== Proteins of histologically normal human pancreas obtained at autopsy (1 to 143 of 286) ==

Pancreas tissue judged histologically normal was collected at autopsy, pooled by tissue type, extracted with a detergent and digested with trypsin. It was then profiled by label-free LC-MS/MS as part of a survey of normal human tissues. The exocrine pancreas is mostly acinar cells, which make and store digestive enzymes and proenzymes for secretion into the duodenum.

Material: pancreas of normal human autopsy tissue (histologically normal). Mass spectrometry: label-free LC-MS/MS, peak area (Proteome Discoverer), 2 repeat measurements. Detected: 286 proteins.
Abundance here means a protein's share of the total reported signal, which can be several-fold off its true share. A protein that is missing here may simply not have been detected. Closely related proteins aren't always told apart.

Rank	Gene	Description	Abundance (%)	Detected in
1	ALB	Albumin	6.2	2/2
2	CPB1	Carboxypeptidase B	5.6	2/2
3	HSPA5	Endoplasmic reticulum chaperone BiP	5.6	2/2
4	CPA1	Carboxypeptidase A1	4.7	2/2
5	P4HB	Protein disulfide-isomerase	4.6	2/2
6	CELA3A	Chymotrypsin-like elastase family member 3A	2.8	2/2
7	CELA3B	Chymotrypsin-like elastase family member 3B	2.8	2/2
8	RPLP2	Large ribosomal subunit protein P2	2.5	2/2
9	TPI1	Triosephosphate isomerase	2.3	2/2
10	RPS27A	Ubiquitin-ribosomal protein eS31 fusion protein	2.1	2/2
11	MDH2	Malate dehydrogenase, mitochondrial	1.5	2/2
12	ACTB	Actin, cytoplasmic 1	1.5	2/2
13	ACTA2	Actin, aortic smooth muscle	1.5	2/2
14	CALR	Calreticulin	1.5	2/2
15	TKT	Transketolase	1.3	2/2
16	PEBP1	Phosphatidylethanolamine-binding protein 1	1.2	2/2
17	PNLIPRP2	Pancreatic lipase-related protein 2	1.2	2/2
18	CLPS	Colipase	1.1	2/2
19	PLA2G1B	Phospholipase A2	1.1	2/2
20	GAPDH	Glyceraldehyde-3-phosphate dehydrogenase	0.93	2/2
21	NUTF2	Nuclear transport factor 2	0.86	2/2
22	CPA2	Carboxypeptidase A2	0.78	2/2
23	GATM	Glycine amidinotransferase, mitochondrial	0.73	2/2
24	IGHG1	Immunoglobulin heavy constant gamma 1	0.71	2/2
25	HSPE1	10 kDa heat shock protein, mitochondrial	0.7	2/2
26	CA1	Carbonic anhydrase 1	0.69	2/2
27	CEL	Bile salt-activated lipase	0.67	2/2
28	MT1G	Metallothionein-1G	0.62	2/2
29	COL4A2	Collagen alpha-2(IV) chain	0.59	2/2
30	NME1	Nucleoside diphosphate kinase A	0.56	2/2
31	IGHG3	Immunoglobulin heavy constant gamma 3	0.55	2/2
32	FBN1	Fibrillin-1	0.52	2/2
33	PPIA	Peptidyl-prolyl cis-trans isomerase A	0.51	2/2
34	ALDH1A1	Aldehyde dehydrogenase 1A1	0.5	2/2
35	C11orf54	Ester hydrolase C11orf54	0.48	2/2
36	CTRC	Chymotrypsin-C	0.47	2/2
37	DLST	Dihydrolipoyllysine-residue succinyltransferase component of 2-oxoglutarate dehydrogenase complex, mitochondrial	0.46	2/2
38	AMY2A	Pancreatic alpha-amylase	0.46	2/2
39	CTRB2	Chymotrypsinogen B2	0.45	2/2
40	PCYOX1	Prenylcysteine oxidase 1	0.43	2/2
41	PRSS1	Serine protease 1	0.42	2/2
42	APCS	Serum amyloid P-component	0.41	2/2
43	FLNA	Filamin-A	0.4	2/2
44	GSTP1	Glutathione S-transferase P	0.4	2/2
45	ARHGDIA	Rho GDP-dissociation inhibitor 1	0.39	2/2
46	PDIA4	Protein disulfide-isomerase A4	0.39	2/2
47	NME2	Nucleoside diphosphate kinase B	0.39	2/2
48	PSMA4	Proteasome subunit alpha type-4	0.38	2/2
49	HP	Haptoglobin	0.37	2/2
50	NME2P1	Putative nucleoside diphosphate kinase	0.37	2/2
51	PARK7	Parkinson disease protein 7	0.36	2/2
52	PGAM2	Phosphoglycerate mutase 2	0.36	1/2
53	MIF	Macrophage migration inhibitory factor	0.35	2/2
54	EEF1G	Elongation factor 1-gamma	0.35	2/2
55	NAXE	NAD(P)H-hydrate epimerase	0.35	2/2
56	AMY1A	Alpha-amylase 1	0.34	2/2
57	AMY2B	Alpha-amylase 2B	0.34	2/2
58	PSAP	Prosaposin	0.34	2/2
59	PGAM1	Phosphoglycerate mutase 1	0.34	2/2
60	CTRB1	Chymotrypsinogen B	0.32	2/2
61	ABAT	4-aminobutyrate aminotransferase, mitochondrial	0.31	2/2
62	GSR	Glutathione reductase, mitochondrial	0.31	2/2
63	TALDO1	Transaldolase	0.31	2/2
64	SDHA	Succinate dehydrogenase [ubiquinone] flavoprotein subunit, mitochondrial	0.31	2/2
65	IGHG2	Immunoglobulin heavy constant gamma 2	0.31	2/2
66	CYB5A	Cytochrome b5	0.3	2/2
67	PDIA2	Protein disulfide-isomerase A2	0.29	2/2
68	RACK1	Small ribosomal subunit protein RACK1	0.29	2/2
69	PRSS3	Trypsin-3	0.29	2/2
70	SPCS3	Signal peptidase complex subunit 3	0.29	1/2
71	GP2	Pancreatic secretory granule membrane major glycoprotein GP2	0.28	2/2
72	CELA2A	Chymotrypsin-like elastase family member 2A	0.27	2/2
73	A2M	Alpha-2-macroglobulin	0.26	2/2
74	EML4	Echinoderm microtubule-associated protein-like 4	0.26	2/2
75	PRDX4	Peroxiredoxin-4	0.26	2/2
76	ACADVL	Very long-chain specific acyl-CoA dehydrogenase, mitochondrial	0.26	2/2
77	KRT5	Keratin, type II cytoskeletal 5	0.25	1/2
78	KRT6B	Keratin, type II cytoskeletal 6B	0.25	1/2
79	KRT6A	Keratin, type II cytoskeletal 6A	0.25	1/2
80	KRT1	Keratin, type II cytoskeletal 1	0.25	1/2
81	GSTO1	Glutathione S-transferase omega-1	0.24	2/2
82	HPR	Haptoglobin-related protein	0.23	2/2
83	FLNB	Filamin-B	0.23	2/2
84	PSMB9	Proteasome subunit beta type-9	0.23	1/2
85	ANXA5	Annexin A5	0.23	2/2
86	EPHX1	Epoxide hydrolase 1	0.22	2/2
87	ACADM	Medium-chain specific acyl-CoA dehydrogenase, mitochondrial	0.22	2/2
88	RPS15A	Small ribosomal subunit protein uS8	0.22	2/2
89	LMNA	Prelamin-A/C	0.21	2/2
90	IGHG4	Immunoglobulin heavy constant gamma 4	0.2	2/2
91	ORM1	Alpha-1-acid glycoprotein 1	0.2	2/2
92	SELENBP1	Methanethiol oxidase	0.2	2/2
93	AOC3	Amine oxidase [copper-containing] 3	0.2	2/2
94	PSMA1	Proteasome subunit alpha type-1	0.19	2/2
95	LDHB	L-lactate dehydrogenase B chain	0.18	2/2
96	VTN	Vitronectin	0.18	2/2
97	COL18A1	Collagen alpha-1(XVIII) chain	0.18	2/2
98	DLD	Dihydrolipoyl dehydrogenase, mitochondrial	0.18	2/2
99	PDIA3	Protein disulfide-isomerase A3	0.18	1/2
100	PSMB6	Proteasome subunit beta type-6	0.16	2/2
101	IGLL5	Immunoglobulin lambda-like polypeptide 5	0.16	1/2
102	PSMA7	Proteasome subunit alpha type-7	0.16	2/2
103	GALM	Galactose mutarotase	0.16	2/2
104	PSMB5	Proteasome subunit beta type-5	0.16	2/2
105	FLNC	Filamin-C	0.16	2/2
106	AIMP1	Aminoacyl tRNA synthase complex-interacting multifunctional protein 1	0.16	1/2
107	LTA4H	Leukotriene A-4 hydrolase	0.16	2/2
108	UFD1	Ubiquitin recognition factor in ER-associated degradation protein 1	0.15	2/2
109	DPEP1	Dipeptidase 1	0.15	2/2
110	SPINK1	Serine protease inhibitor Kazal-type 1	0.15	1/2
111	LAP3	Cytosol aminopeptidase	0.14	2/2
112	SOD1	Superoxide dismutase [Cu-Zn]	0.13	2/2
113	HNRNPC	Heterogeneous nuclear ribonucleoproteins C1/C2	0.13	2/2
114	SLCO2A1	Solute carrier organic anion transporter family member 2A1	0.13	1/2
115	AOX1	Aldehyde oxidase	0.13	2/2
116	NANS	N-acetylneuraminate-9-phosphate synthase	0.13	2/2
117	HSPA8	Heat shock cognate 71 kDa protein	0.12	2/2
118	PRSS2	Trypsin-2	0.12	2/2
119	PPIB	Peptidyl-prolyl cis-trans isomerase B	0.12	1/2
120	ANPEP	Aminopeptidase N	0.12	2/2
121	FBXO2	F-box only protein 2	0.11	2/2
122	LAMP1	Lysosome-associated membrane glycoprotein 1	0.11	2/2
123	COL6A2	Collagen alpha-2(VI) chain	0.1	1/2
124	CUZD1	CUB and zona pellucida-like domain-containing protein 1	0.1	2/2
125	XPNPEP1	Xaa-Pro aminopeptidase 1	0.1	2/2
126	VDAC1	Non-selective voltage-gated ion channel VDAC1	0.1	2/2
127	GPI	Glucose-6-phosphate isomerase	0.1	2/2
128	PSMA3	Proteasome subunit alpha type-3	0.097	2/2
129	SFPQ	Splicing factor, proline- and glutamine-rich	0.097	1/2
130	RNPEP	Aminopeptidase B	0.095	1/2
131	PSAT1	Phosphoserine aminotransferase	0.094	2/2
132	ACP2	Lysosomal acid phosphatase	0.09	1/2
133	GFUS	GDP-L-fucose synthase	0.089	2/2
134	COL1A2	Collagen alpha-2(I) chain	0.089	2/2
135	SET	Protein SET	0.083	2/2
136	FABP1	Fatty acid-binding protein, liver	0.083	2/2
137	ELAPOR1	Endosome/lysosome-associated apoptosis and autophagy regulator 1	0.081	2/2
138	ESD	S-formylglutathione hydrolase	0.081	2/2
139	DDT	D-dopachrome decarboxylase	0.081	2/2
140	CAP1	Adenylyl cyclase-associated protein 1	0.08	2/2
141	LAMB1	Laminin subunit beta-1	0.079	2/2
142	RPS27	Small ribosomal subunit protein eS27	0.077	2/2
143	ALDH3A2	Aldehyde dehydrogenase family 3 member A2	0.076	1/2

Acinar digestive enzymes and proenzymes are abundant, led by carboxypeptidases CPB1 and CPA1 just below albumin, and include elastases CELA3A and CELA3B, chymotrypsins, trypsin (PRSS1), amylase, colipase and pancreatic lipases. ER chaperones and folding enzymes such as BiP (HSPA5), P4HB, calreticulin and PDIA4 are also prominent, consistent with the heavy secretory load of these cells. Relatively few proteins were identified, possibly because postmortem pancreas autolyses quickly.